Cricetulus griseus Ras and Rab interactor-like protein (I79_010758) [G3HJB6]

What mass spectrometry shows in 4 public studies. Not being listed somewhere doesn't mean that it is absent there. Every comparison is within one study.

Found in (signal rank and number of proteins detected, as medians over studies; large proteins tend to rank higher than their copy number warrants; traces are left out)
- CHO-K1GS cells; no. 160 of 4700 (1 study)
- CHO-K1 cells; no. 440 of 4400 (3 studies, 350 to 560)

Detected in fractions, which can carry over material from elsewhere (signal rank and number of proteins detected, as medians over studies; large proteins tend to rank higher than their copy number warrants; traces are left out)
- CHO cells, subcellular fractions pooled; no. 460 of 4600 (1 study)